# Chlamydomonas reinhardtii PRPL19 (Plastid ribosomal protein L19)

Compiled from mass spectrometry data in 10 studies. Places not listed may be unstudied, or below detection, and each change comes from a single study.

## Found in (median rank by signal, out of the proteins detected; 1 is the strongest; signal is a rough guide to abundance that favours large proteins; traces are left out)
- cultured cells	rank 340 of 1900 (9 studies, middle half 270 to 440)

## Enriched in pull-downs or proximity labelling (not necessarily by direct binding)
- HA-tagged uL5 pull-down (chloramphenicol) vs untagged control pull-down, in anti-HA pull-downs from Chlamydomonas reinhardtii cells: 13x (n=3)
- HA-tagged uS3 pull-down (chloramphenicol) vs wild-type untagged control pull-down, in anti-HA pull-downs from Chlamydomonas reinhardtii cells: 20x (n=3)